Gallus gallus NAC-A/B domain-containing protein (NACAD) [A0A3Q2U8F5]

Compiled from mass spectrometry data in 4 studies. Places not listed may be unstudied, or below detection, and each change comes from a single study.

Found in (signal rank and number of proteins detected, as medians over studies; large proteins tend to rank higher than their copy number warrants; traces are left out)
  brain [#1300 of 6300 (1 study)]
  midbrain [#2700 of 5800 (1 study)]

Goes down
  chondrogenic micromass cultures from chicken embryonic limb bud chondroprogenitor cells; day 15 vs day 1 of chondrogenic culture: 2-fold (n=3)

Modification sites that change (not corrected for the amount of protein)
  T110 phosphorylation (A0A3Q2U8F5): chicken embryos (blastoderm); diapause (cold storage at 16 °C for about a week) vs fresh: 1.6-fold lower (n=3)
  T110 phosphorylation (A0A3Q2U8F5): chicken embryos (blastoderm); 4 h incubation at 37.8 °C vs diapause: 1.4-fold higher (n=3)